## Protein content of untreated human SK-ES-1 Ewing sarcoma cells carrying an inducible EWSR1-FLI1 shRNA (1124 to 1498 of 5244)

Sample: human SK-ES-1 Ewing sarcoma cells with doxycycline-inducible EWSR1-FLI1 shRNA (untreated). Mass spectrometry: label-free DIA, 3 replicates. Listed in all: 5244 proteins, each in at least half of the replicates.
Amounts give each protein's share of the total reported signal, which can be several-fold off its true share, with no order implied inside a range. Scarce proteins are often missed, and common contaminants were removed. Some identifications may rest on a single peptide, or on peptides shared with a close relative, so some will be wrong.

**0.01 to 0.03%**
AASS (Alpha-aminoadipic semialdehyde synthase, mitochondrial) [Q9UDR5]; ABCD3 (ATP-binding cassette sub-family D member 3) [P28288]; ACAD9 (Complex I assembly factor ACAD9, mitochondrial) [Q9H845]; AFG3L2 (Mitochondrial inner membrane m-AAA protease component AFG3L2) [Q9Y4W6]; ANAPC7 (Anaphase-promoting complex subunit 7) [Q9UJX3]; ANKRD17 (Ankyrin repeat domain-containing protein 17) [O75179]; ANXA7 (Annexin A7) [P20073]; AP3D1 (AP-3 complex subunit delta-1) [O14617]; ARF5 (ADP-ribosylation factor 5) [P84085]; ARHGAP1 (Rho GTPase-activating protein 1) [Q07960]; ARID1A (AT-rich interactive domain-containing protein 1A) [O14497]; ARPC3 (Actin-related protein 2/3 complex subunit 3) [O15145].
ASCC3 (Activating signal cointegrator 1 complex subunit 3) [Q8N3C0]; ASPH (Aspartyl/asparaginyl beta-hydroxylase) [Q12797]; ATP1B3 (Sodium/potassium-transporting ATPase subunit beta-3) [P54709]; ATP6V1C1 (V-type proton ATPase subunit C 1) [P21283]; BAX (Apoptosis regulator BAX) [Q07812]; BIRC6 (Dual E2 ubiquitin-conjugating enzyme/E3 ubiquitin-protein ligase BIRC6) [Q9NR09]; BOD1L1 (Biorientation of chromosomes in cell division protein 1-like 1) [Q8NFC6]; CAMSAP2 (Calmodulin-regulated spectrin-associated protein 2) [Q08AD1]; CAPN2 (Calpain-2 catalytic subunit) [P17655]; CARS1 (Cysteine--tRNA ligase, cytoplasmic) [P49589]; CBX1 (Chromobox protein homolog 1) [P83916]; CD81 (CD81 antigen) [P60033].
CHD3 (Chromodomain-helicase-DNA-binding protein 3) [Q12873]; CHERP (Calcium homeostasis endoplasmic reticulum protein) [Q8IWX8]; CIAPIN1 (Anamorsin) [Q6FI81]; CMBL (Carboxymethylenebutenolidase homolog) [Q96DG6]; COPS2 (COP9 signalosome complex subunit 2) [P61201]; COPS3 (COP9 signalosome complex subunit 3) [Q9UNS2]; COPS8 (COP9 signalosome complex subunit 8) [Q99627]; CPSF2 (Cleavage and polyadenylation specificity factor subunit 2) [Q9P2I0]; CPSF3 (Cleavage and polyadenylation specificity factor subunit 3) [Q9UKF6]; CPT1A (Carnitine O-palmitoyltransferase 1, liver isoform) [P50416]; CPT2 (Carnitine O-palmitoyltransferase 2, mitochondrial) [P23786]; CRKL (Crk-like protein) [P46109].
CRYZ (Quinone oxidoreductase) [Q08257]; CTNNA1 (Catenin alpha-1) [P35221]; CTTN (Src substrate cortactin) [Q14247]; CUL3 (Cullin-3) [Q13618]; CUL5 (Cullin-5) [Q93034]; CYRIA (CYFIP-related Rac1 interactor A) [Q9H0Q0]; DAP3 (Small ribosomal subunit protein mS29) [P51398]; DIABLO (Diablo IAP-binding mitochondrial protein) [Q9NR28]; DIS3 (Exosome complex exonuclease RRP44) [Q9Y2L1]; DNAJB11 (DnaJ homolog subfamily B member 11) [Q9UBS4]; DNAJB4 (DnaJ homolog subfamily B member 4) [Q9UDY4]; DNAJC11 (DnaJ homolog subfamily C member 11) [Q9NVH1].
DNAJC8 (DnaJ homolog subfamily C member 8) [O75937]; DNAJC9 (DnaJ homolog subfamily C member 9) [Q8WXX5]; DOCK8 (Dedicator of cytokinesis protein 8) [Q8NF50]; DRG1 (Developmentally-regulated GTP-binding protein 1) [Q9Y295]; EDF1 (Endothelial differentiation-related factor 1) [O60869]; EHMT2 (Histone-lysine N-methyltransferase EHMT2) [Q96KQ7]; EIF2B3 (Translation initiation factor eIF2B subunit gamma) [Q9NR50]; EIF2B5 (Translation initiation factor eIF2B subunit epsilon) [Q13144]; EIF2S3 (Eukaryotic translation initiation factor 2 subunit 3) [P41091]; ENG (Endoglin) [P17813]; ENSA (Alpha-endosulfine) [O43768]; ENTPD3 (Ectonucleoside triphosphate diphosphohydrolase 3) [O75355].
ERLIN2 (Erlin-2) [O94905]; FABP5 (Fatty acid-binding protein 5) [Q01469]; FBXO38 (F-box only protein 38) [Q6PIJ6]; FKBP8 (Peptidyl-prolyl cis-trans isomerase FKBP8) [Q14318]; FUNDC2 (FUN14 domain-containing protein 2) [Q9BWH2]; GALK1 (Galactokinase) [P51570]; GATAD2B (Transcriptional repressor p66-beta) [Q8WXI9]; GATD3 (Glutamine amidotransferase-like class 1 domain-containing protein 3, mitochondrial) [P0DPI2]; GBF1 (Golgi-specific brefeldin A-resistance guanine nucleotide exchange factor 1) [Q92538]; GLS (Glutaminase kidney isoform, mitochondrial) [O94925]; GNB2 (Guanine nucleotide-binding protein G(I)/G(S)/G(T) subunit beta-2) [P62879]; GNG5 (Guanine nucleotide-binding protein G(I)/G(S)/G(O) subunit gamma-5) [P63218].
GNL2 (Nucleolar GTP-binding protein 2) [Q13823]; GOLGB1 (Golgin subfamily B member 1) [Q14789]; GOT1 (Aspartate aminotransferase, cytoplasmic) [P17174]; GPATCH4 (G patch domain-containing protein 4) [Q5T3I0]; GPD2 (Glycerol-3-phosphate dehydrogenase, mitochondrial) [P43304]; GRHPR (Glyoxylate reductase/hydroxypyruvate reductase) [Q9UBQ7]; HNRNPH2 (Heterogeneous nuclear ribonucleoprotein H2) [P55795]; HSD17B12 (Very-long-chain 3-oxoacyl-CoA reductase) [Q53GQ0]; IDE (Insulin-degrading enzyme) [P14735]; IDI1 (Isopentenyl-diphosphate Delta-isomerase 1) [Q13907]; IGF2BP2 (Insulin-like growth factor 2 mRNA-binding protein 2) [Q9Y6M1]; ILVBL (2-hydroxyacyl-CoA lyase 2) [A1L0T0].
ITPR2 (Inositol 1,4,5-trisphosphate-gated calcium channel ITPR2) [Q14571]; KANK2 (KN motif and ankyrin repeat domain-containing protein 2) [Q63ZY3]; KCTD7 (BTB/POZ domain-containing protein KCTD7) [Q96MP8]; KDM1A (Lysine-specific histone demethylase 1A) [O60341]; KPNA6 (Importin subunit alpha-7) [O60684]; LAMA3 (Laminin subunit alpha-3) [Q16787]; LANCL1 (Glutathione S-transferase LANCL1) [O43813]; LASP1 (LIM and SH3 domain protein 1) [Q14847]; LIMA1 (LIM domain and actin-binding protein 1) [Q9UHB6]; LSM7 (U6 snRNA-associated Sm-like protein LSm7) [Q9UK45]; LUC7L3 (Luc7-like protein 3) [O95232]; LYPLA2 (Acyl-protein thioesterase 2) [O95372].
MCMBP (Mini-chromosome maintenance complex-binding protein) [Q9BTE3]; MDC1 (Mediator of DNA damage checkpoint protein 1) [Q14676]; MEPCE (7SK snRNA methylphosphate capping enzyme) [Q7L2J0]; MOGS (Mannosyl-oligosaccharide glucosidase) [Q13724]; MRPS34 (Small ribosomal subunit protein mS34) [P82930]; MTA1 (Metastasis-associated protein MTA1) [Q13330]; MTHFD1L (Monofunctional C1-tetrahydrofolate synthase, mitochondrial) [Q6UB35]; MTOR (Serine/threonine-protein kinase mTOR) [P42345]; MYG1 (MYG1 exonuclease) [Q9HB07]; MYOM2 (Myomesin-2) [P54296]; NAA25 (N-alpha-acetyltransferase 25, NatB auxiliary subunit) [Q14CX7]; NAA50 (N-alpha-acetyltransferase 50) [Q9GZZ1].
NACA2 (Nascent polypeptide-associated complex subunit alpha-2) [Q9H009]; NAE1 (NEDD8-activating enzyme E1 regulatory subunit) [Q13564]; NANS (N-acetylneuraminate-9-phosphate synthase) [Q9NR45]; NCKAP1 (Nck-associated protein 1) [Q9Y2A7]; NDUFA10 (NADH dehydrogenase [ubiquinone] 1 alpha subcomplex subunit 10, mitochondrial) [O95299]; NDUFS3 (NADH dehydrogenase [ubiquinone] iron-sulfur protein 3, mitochondrial) [O75489]; NDUFV1 (NADH dehydrogenase [ubiquinone] flavoprotein 1, mitochondrial) [P49821]; NHLRC2 (NHL repeat-containing protein 2) [Q8NBF2]; NIFK (MKI67 FHA domain-interacting nucleolar phosphoprotein) [Q9BYG3]; NIPSNAP1 (Protein NipSnap homolog 1) [Q9BPW8]; NLE1 (Notchless protein homolog 1) [Q9NVX2]; NLN (Neurolysin, mitochondrial) [Q9BYT8].
NLRP7 (NACHT, LRR and PYD domains-containing protein 7) [Q8WX94]; NSFL1C (NSFL1 cofactor p47) [Q9UNZ2]; NTMT1 (N-terminal Xaa-Pro-Lys N-methyltransferase 1) [Q9BV86]; NUP107 (Nuclear pore complex protein Nup107) [P57740]; NUP160 (Nuclear pore complex protein Nup160) [Q12769]; OBSL1 (Obscurin-like protein 1) [O75147]; PABPN1 (Polyadenylate-binding protein 2) [Q86U42]; PCBP3 (Poly(rC)-binding protein 3) [P57721]; PCDHGC4 (Protocadherin gamma-C4) [Q9Y5F7]; PCYOX1 (Prenylcysteine oxidase 1) [Q9UHG3]; PDS5A (Sister chromatid cohesion protein PDS5 homolog A) [Q29RF7]; PFN2 (Profilin-2) [P35080].
PITPNB (Phosphatidylinositol transfer protein beta isoform) [P48739]; PITRM1 (Presequence protease, mitochondrial) [Q5JRX3]; PKP4 (Plakophilin-4) [Q99569]; PLAA (Phospholipase A-2-activating protein) [Q9Y263]; PLXNB2 (Plexin-B2) [O15031]; PLXND1 (Plexin-D1) [Q9Y4D7]; PNPT1 (Polyribonucleotide nucleotidyltransferase 1, mitochondrial) [Q8TCS8]; POGZ (Pogo transposable element with ZNF domain) [Q7Z3K3]; POLD1 (DNA polymerase delta catalytic subunit) [P28340]; PPID (Peptidyl-prolyl cis-trans isomerase D) [Q08752]; PPM1B (Protein phosphatase 1B) [O75688]; PPME1 (Protein phosphatase methylesterase 1) [Q9Y570].
PPP1R12A (Protein phosphatase 1 regulatory subunit 12A) [O14974]; PPP1R8 (Nuclear inhibitor of protein phosphatase 1) [Q12972]; PPP6R3 (Serine/threonine-protein phosphatase 6 regulatory subunit 3) [Q5H9R7]; PPT1 (Palmitoyl-protein thioesterase 1) [P50897]; PREP (Prolyl endopeptidase) [P48147]; PRKCB (Protein kinase C beta type) [P05771]; PRPF31 (U4/U6 small nuclear ribonucleoprotein Prp31) [Q8WWY3]; PRPF40A (Pre-mRNA-processing factor 40 homolog A) [O75400]; PSMB3 (Proteasome subunit beta type-3) [P49720]; PSMD7 (26S proteasome non-ATPase regulatory subunit 7) [P51665]; PSME3 (Proteasome activator complex subunit 3) [P61289]; PTK2 (Focal adhesion kinase 1) [Q05397].
PTK7 (Inactive tyrosine-protein kinase 7) [Q13308]; PTMS (Parathymosin) [P20962]; PTPN13 (Tyrosine-protein phosphatase non-receptor type 13) [Q12923]; PUM3 (Pumilio homolog 3) [Q15397]; PYCR3 (Pyrroline-5-carboxylate reductase 3) [Q53H96]; RAB10 (Ras-related protein Rab-10) [P61026]; RAB1A (Ras-related protein Rab-1A) [P62820]; RAB21 (Ras-related protein Rab-21) [Q9UL25]; RABL6 (Rab-like protein 6) [Q3YEC7]; RAC1 (Ras-related C3 botulinum toxin substrate 1) [P63000]; RAD23B (UV excision repair protein RAD23 homolog B) [P54727]; RBM28 (RNA-binding protein 28) [Q9NW13].
RECQL (ATP-dependent DNA helicase Q1) [P46063]; RFC1 (Replication factor C subunit 1) [P35251]; RFC2 (Replication factor C subunit 2) [P35250]; RGS14 (Regulator of G-protein signaling 14) [O43566]; RIC8A (Chaperone Ric-8A) [Q9NPQ8]; RIF1 (Telomere-associated protein RIF1) [Q5UIP0]; RP2 (Protein XRP2) [O75695]; RPF2 (Ribosome production factor 2 homolog) [Q9H7B2]; RRP12 (RRP12-like protein) [Q5JTH9]; RRP1B (Ribosomal RNA processing protein 1 homolog B) [Q14684]; RRS1 (Ribosome biogenesis regulatory protein homolog) [Q15050]; SAMM50 (Sorting and assembly machinery component 50 homolog) [Q9Y512].
SARNP (SAP domain-containing ribonucleoprotein) [P82979]; SEC23A (Protein transport protein Sec23A) [Q15436]; SEC23IP (SEC23-interacting protein) [Q9Y6Y8]; SEC63 (Translocation protein SEC63 homolog) [Q9UGP8]; SEPHS1 (Selenide, water dikinase 1) [P49903]; SETD2 (Histone-lysine N-methyltransferase SETD2) [Q9BYW2]; SHC1 (SHC-transforming protein 1) [P29353]; SLC26A6 (Solute carrier family 26 member 6) [Q9BXS9]; SMAP (Small acidic protein) [O00193]; SMARCA4 (SWI/SNF-related matrix-associated actin-dependent regulator of chromatin subfamily A member 4) [P51532]; SMARCC1 (SWI/SNF complex subunit SMARCC1) [Q92922]; SMARCD1 (SWI/SNF-related matrix-associated actin-dependent regulator of chromatin subfamily D member 1) [Q96GM5].
SMCHD1 (Structural maintenance of chromosomes flexible hinge domain-containing protein 1) [A6NHR9]; SNW1 (SNW domain-containing protein 1) [Q13573]; SON (Protein SON) [P18583]; SPART (Spartin) [Q8N0X7]; SRP54 (Signal recognition particle subunit SRP54) [P61011]; SRPRB (Signal recognition particle receptor subunit beta) [Q9Y5M8]; SRRM1 (Serine/arginine repetitive matrix protein 1) [Q8IYB3]; SRSF11 (Serine/arginine-rich splicing factor 11) [Q05519]; SRSF5 (Serine/arginine-rich splicing factor 5) [Q13243]; SRSF9 (Serine/arginine-rich splicing factor 9) [Q13242]; STAT1 (Signal transducer and activator of transcription 1-alpha/beta) [P42224]; STAT3 (Signal transducer and activator of transcription 3) [P40763].
STAT6 (Signal transducer and activator of transcription 6) [P42226]; STK10 (Serine/threonine-protein kinase 10) [O94804]; STRBP (Spermatid perinuclear RNA-binding protein) [Q96SI9]; SUCLA2 (Succinate--CoA ligase [ADP-forming] subunit beta, mitochondrial) [Q9P2R7]; SUCLG1 (Succinate--CoA ligase [ADP/GDP-forming] subunit alpha, mitochondrial) [P53597]; SYMPK (Symplekin) [Q92797]; SYPL1 (Synaptophysin-like protein 1) [Q16563]; TBCA (Tubulin-specific chaperone A) [O75347]; TBCB (Tubulin-folding cofactor B) [Q99426]; TBCD (Tubulin-specific chaperone D) [Q9BTW9]; TCEA1 (Transcription elongation factor A protein 1) [P23193]; TCERG1 (Transcription elongation regulator 1) [O14776].
TIMM50 (Mitochondrial import inner membrane translocase subunit TIM50) [Q3ZCQ8]; TIPRL (TIP41-like protein) [O75663]; TLR2 (Toll-like receptor 2) [O60603]; TMX1 (Thioredoxin-related transmembrane protein 1) [Q9H3N1]; TOP2A (DNA topoisomerase 2-alpha) [P11388]; TOP2B (DNA topoisomerase 2-beta) [Q02880]; TPT1 (Translationally-controlled tumor protein) [P13693]; TRMT10C (tRNA methyltransferase 10 homolog C) [Q7L0Y3]; TXNDC5 (Thioredoxin domain-containing protein 5) [Q8NBS9]; UBA6 (Ubiquitin-like modifier-activating enzyme 6) [A0AVT1]; UBE2O ((E3-independent) E2 ubiquitin-conjugating enzyme) [Q9C0C9]; UBE4B (Ubiquitin conjugation factor E4 B) [O95155].
UBXN1 (UBX domain-containing protein 1) [Q04323]; UROD (Uroporphyrinogen decarboxylase) [P06132]; USP11 (Ubiquitin carboxyl-terminal hydrolase 11) [P51784]; UTP11 (Probable U3 small nucleolar RNA-associated protein 11) [Q9Y3A2]; VAMP3 (Vesicle-associated membrane protein 3) [Q15836]; VAPA (Vesicle-associated membrane protein-associated protein A) [Q9P0L0]; VASP (Vasodilator-stimulated phosphoprotein) [P50552]; VILL (Villin-like protein) [O15195]; VPS26A (Vacuolar protein sorting-associated protein 26A) [O75436]; VPS29 (Vacuolar protein sorting-associated protein 29) [Q9UBQ0]; WASHC5 (WASH complex subunit 5) [Q12768]; WBP11 (WW domain-binding protein 11) [Q9Y2W2].
WDR12 (Ribosome biogenesis protein WDR12) [Q9GZL7]; WDR43 (WD repeat-containing protein 43) [Q15061]; WTAP (Pre-mRNA-splicing regulator WTAP) [Q15007]; ZNF207 (BUB3-interacting and GLEBS motif-containing protein ZNF207) [O43670]; ZNF638 (Zinc finger protein 638) [Q14966]; ZZEF1 (Zinc finger ZZ-type and EF-hand domain-containing protein 1) [O43149].

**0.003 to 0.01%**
ABCB11 (Bile salt export pump) [O95342]; ABHD10 (Palmitoyl-protein thioesterase ABHD10, mitochondrial) [Q9NUJ1]; ACBD3 (Golgi resident protein GCP60) [Q9H3P7]; ACP1 (Low molecular weight phosphotyrosine protein phosphatase) [P24666]; ACSL3 (Fatty acid CoA ligase Acsl3) [O95573]; ADPRS (ADP-ribosylhydrolase ARH3) [Q9NX46]; ALDH4A1 (Delta-1-pyrroline-5-carboxylate dehydrogenase, mitochondrial) [P30038]; ALPL (Alkaline phosphatase, tissue-nonspecific isozyme) [P05186]; ANXA11 (Annexin A11) [P50995]; ARHGEF2 (Rho guanine nucleotide exchange factor 2) [Q92974]; ARL3 (ADP-ribosylation factor-like protein 3) [P36405]; ATP13A1 (Endoplasmic reticulum transmembrane helix translocase) [Q9HD20]; ATP6V0A2 (V-type proton ATPase 116 kDa subunit a 2) [Q9Y487]; ATXN2 (Ataxin-2) [Q99700]; BAG5 (BAG family molecular chaperone regulator 5) [Q9UL15]; BDH2 (Dehydrogenase/reductase SDR family member 6) [Q9BUT1]; BLVRA (Biliverdin reductase A) [P53004]; CCT6B (T-complex protein 1 subunit zeta-2) [Q92526].
CDC27 (Cell division cycle protein 27 homolog) [P30260]; CDV3 (Protein CDV3 homolog) [Q9UKY7]; CENPF (Centromere protein F) [P49454]; COPZ1 (Coatomer subunit zeta-1) [P61923]; CUTA (Protein CutA) [O60888]; CYB5B (Cytochrome b5 type B) [O43169]; DEK (Protein DEK) [P35659]; DERL1 (Derlin-1) [Q9BUN8]; DFFA (DNA fragmentation factor subunit alpha) [O00273]; DHX29 (ATP-dependent RNA helicase DHX29) [Q7Z478]; DNAAF5 (Dynein axonemal assembly factor 5) [Q86Y56]; DNAJC2 (DnaJ homolog subfamily C member 2) [Q99543]; DOCK2 (Dedicator of cytokinesis protein 2) [Q92608]; DST (Dystonin) [Q03001]; DTYMK (Thymidylate kinase) [P23919]; ECHDC1 (Ethylmalonyl-CoA decarboxylase) [Q9NTX5]; EDC4 (Enhancer of mRNA-decapping protein 4) [Q6P2E9]; EIF2B4 (Translation initiation factor eIF2B subunit delta) [Q9UI10].
EIF3K (Eukaryotic translation initiation factor 3 subunit K) [Q9UBQ5]; EIF4E (Eukaryotic translation initiation factor 4E) [P06730]; EIF4G3 (Eukaryotic translation initiation factor 4 gamma 3) [O43432]; EIF5 (Eukaryotic translation initiation factor 5) [P55010]; FAF2 (FAS-associated factor 2) [Q96CS3]; FAM98B (Protein FAM98B) [Q52LJ0]; FBLL1 (RNA 2'-O-methyltransferase FBLL1) [A6NHQ2]; FXR2 (RNA-binding protein FXR2) [P51116]; GFUS (GDP-L-fucose synthase) [Q13630]; GNS (N-acetylglucosamine-6-sulfatase) [P15586]; GPX7 (Glutathione peroxidase 7) [Q96SL4]; GTF3C3 (General transcription factor 3C polypeptide 3) [Q9Y5Q9]; GTPBP1 (GTP-binding protein 1) [O00178]; HMGA1 (High mobility group protein HMG-I/HMG-Y) [P17096]; HMGN1 (Non-histone chromosomal protein HMG-14) [P05114]; IDH3B (Isocitrate dehydrogenase [NAD] subunit beta, mitochondrial) [O43837]; IFIT3 (Interferon-induced protein with tetratricopeptide repeats 3) [O14879]; ITPA (Inosine triphosphate pyrophosphatase) [Q9BY32].
KIF2A (Kinesin-like protein KIF2A) [O00139]; KLC1 (Kinesin light chain 1) [Q07866]; KPNA1 (Importin subunit alpha-5) [P52294]; KPNA3 (Importin subunit alpha-4) [O00505]; LACTB2 (Endoribonuclease LACTB2) [Q53H82]; LAMB1 (Laminin subunit beta-1) [P07942]; LIG1 (DNA ligase 1) [P18858]; LRATD2 (Protein LRATD2) [Q96KN1]; LZIC (Protein LZIC) [Q8WZA0]; MAD2L1 (Mitotic spindle assembly checkpoint protein MAD2A) [Q13257]; MAP1B (Microtubule-associated protein 1B) [P46821]; MCTS1 (Malignant T-cell-amplified sequence 1) [Q9ULC4]; MFGE8 (Lactadherin) [Q08431]; MICOS13 (MICOS complex subunit MIC13) [Q5XKP0]; MLEC (Malectin) [Q14165]; MOV10 (Helicase MOV-10) [Q9HCE1]; MYO1B (Unconventional myosin-Ib) [O43795]; NAPRT (Nicotinate phosphoribosyltransferase) [Q6XQN6].
NCLN (BOS complex subunit NCLN) [Q969V3]; NDUFB11 (NADH dehydrogenase [ubiquinone] 1 beta subcomplex subunit 11, mitochondrial) [Q9NX14]; NIBAN2 (Protein Niban 2) [Q96TA1]; NOC2L (Nucleolar complex protein 2 homolog) [Q9Y3T9]; NOP14 (Nucleolar protein 14) [P78316]; NUP88 (Nuclear pore complex protein Nup88) [Q99567]; NUSAP1 (Nucleolar and spindle-associated protein 1) [Q9BXS6]; OXCT1 (Succinyl-CoA:3-ketoacid coenzyme A transferase 1, mitochondrial) [P55809]; P4HA1 (Prolyl 4-hydroxylase subunit alpha-1) [P13674]; PIK3C3 (Phosphatidylinositol 3-kinase catalytic subunit type 3) [Q8NEB9]; PLEKHG3 (Pleckstrin homology domain-containing family G member 3) [A1L390]; PLRG1 (Pleiotropic regulator 1) [O43660]; PPCS (Phosphopantothenate--cysteine ligase) [Q9HAB8]; PPIF (Peptidyl-prolyl cis-trans isomerase F, mitochondrial) [P30405]; PPIL1 (Peptidyl-prolyl cis-trans isomerase-like 1) [Q9Y3C6]; PPP1R7 (Protein phosphatase 1 regulatory subunit 7) [Q15435]; PPP2R2A (Serine/threonine-protein phosphatase 2A 55 kDa regulatory subunit B alpha isoform) [P63151]; PRX (Periaxin) [Q9BXM0].
PSMB6 (Proteasome subunit beta type-6) [P28072]; PTBP2 (Polypyrimidine tract-binding protein 2) [Q9UKA9]; PTGES2 (Prostaglandin E synthase 2) [Q9H7Z7]; RAD50 (DNA repair protein RAD50) [Q92878]; RAE1 (mRNA export factor RAE1) [P78406]; RCOR1 (REST corepressor 1) [Q9UKL0]; RFC4 (Replication factor C subunit 4) [P35249]; RPS27A (Ubiquitin-ribosomal protein eS31 fusion protein) [P62979]; RPS28 (Small ribosomal subunit protein eS28) [P62857]; RRP1 (Ribosomal RNA processing protein 1 homolog A) [P56182]; RSU1 (Ras suppressor protein 1) [Q15404]; S100A11 (Protein S100-A11) [P31949]; SBDS (Ribosome maturation protein SBDS) [Q9Y3A5]; SEC61B (Protein transport protein Sec61 subunit beta) [P60468]; SEC61G (Protein transport protein Sec61 subunit gamma) [P60059]; SEPTIN11 (Septin-11) [Q9NVA2]; SGTA (Small glutamine-rich tetratricopeptide repeat-containing protein alpha) [O43765]; SHMT1 (Serine hydroxymethyltransferase, cytosolic) [P34896].
SLC25A13 (Electrogenic aspartate/glutamate antiporter SLC25A13, mitochondrial) [Q9UJS0]; SLC27A4 (Long-chain fatty acid transport protein 4) [Q6P1M0]; SLK (STE20-like serine/threonine-protein kinase) [Q9H2G2]; SMARCC2 (SWI/SNF complex subunit SMARCC2) [Q8TAQ2]; SMS (Spermine synthase) [P52788]; SNU13 (NHP2-like protein 1) [P55769]; SNX2 (Sorting nexin-2) [O60749]; SPAG9 (C-Jun-amino-terminal kinase-interacting protein 4) [O60271]; SUCLG2 (Succinate--CoA ligase [GDP-forming] subunit beta, mitochondrial) [Q96I99]; TBXAS1 (Thromboxane-A synthase) [P24557]; TMX3 (Protein disulfide-isomerase TMX3) [Q96JJ7]; TNPO2 (Transportin-2) [O14787]; TOMM20 (Mitochondrial import receptor subunit TOM20 homolog) [Q15388]; TPD52 (Tumor protein D52) [P55327]; TRMT112 (Multifunctional methyltransferase subunit TRM112-like protein) [Q9UI30]; UBE2V2 (Ubiquitin-conjugating enzyme E2 variant 2) [Q15819]; UFM1 (Ubiquitin-fold modifier 1) [P61960]; VRK1 (Serine/threonine-protein kinase VRK1) [Q99986].
YRDC (Threonylcarbamoyl-AMP synthase) [Q86U90]; YTHDF2 (YTH domain-containing family protein 2) [Q9Y5A9]; ZW10 (Centromere/kinetochore protein zw10 homolog) [O43264].